**Mesocricetus auratus Calpain-5 isoform X1 (Capn5)**

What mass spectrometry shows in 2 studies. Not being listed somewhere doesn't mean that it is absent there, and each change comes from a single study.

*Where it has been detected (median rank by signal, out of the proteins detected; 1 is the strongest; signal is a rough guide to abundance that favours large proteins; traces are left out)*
- BHK-21 cells — #1500 of 7000 (1 study)
- inferior colliculus — #2600 of 5000 (1 study)

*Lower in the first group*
- 4 °C cold exposure vs 37 °C — hamster BHK-21 fibroblast cells — 1.6-fold (n=4)